## Farnesol dehydrogenase (SDR-1) in Aedes aegypti [D2WKD9]

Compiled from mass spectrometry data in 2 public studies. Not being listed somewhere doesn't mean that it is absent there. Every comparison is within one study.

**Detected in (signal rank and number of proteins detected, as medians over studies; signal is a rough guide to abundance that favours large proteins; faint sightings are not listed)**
Aag-2 cells (Aedes aegypti with Chikungunya virus) — rank 220 of 1300 (1 study)
midgut — rank 380 of 2900 (1 study)
Aag-2 cells — rank 280 of 1400 (1 study)